**Paracoccidioides brasiliensis PADG_03526, M protein repeat protein**

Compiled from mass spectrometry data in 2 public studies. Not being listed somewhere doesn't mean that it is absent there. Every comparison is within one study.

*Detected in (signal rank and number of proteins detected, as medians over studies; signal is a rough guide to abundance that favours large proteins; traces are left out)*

- cultured cells: rank 520 of 1800 (1 study)
- yeast cells: rank 440 of 1200 (1 study)

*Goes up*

- extracellular vesicles from Paracoccidioides brasiliensis Pb18 yeasts grown in culture; yeasts recovered after 8 weeks of mouse infection vs control yeasts before animal passage: 3.4-fold (n=3)